PIP3 36:4

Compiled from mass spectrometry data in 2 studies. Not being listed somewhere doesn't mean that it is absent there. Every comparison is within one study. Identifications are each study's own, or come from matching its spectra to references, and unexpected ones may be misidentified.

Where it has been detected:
A549-ACE2 cells (Homo sapiens) [1 study]
brain (Mus musculus) [1 study]
colon (Mus musculus) [1 study]
heart (Mus musculus) [1 study]
kidney (Mus musculus) [1 study]
liver (Mus musculus) [1 study]
lung (Mus musculus) [1 study]
pancreas (Mus musculus) [1 study]
skeletal muscle (Mus musculus) [1 study]
small intestine (Mus musculus) [1 study]
spleen (Mus musculus) [1 study]
stomach (Mus musculus) [1 study]
testis (Mus musculus) [1 study]

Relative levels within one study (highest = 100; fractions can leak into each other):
Mus musculus: stomach 100, heart 68, liver 66, brain 56, down to skeletal muscle 5

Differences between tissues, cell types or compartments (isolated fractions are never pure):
white adipose tissue vs liver — Mus musculus — 9.5x lower (n=3)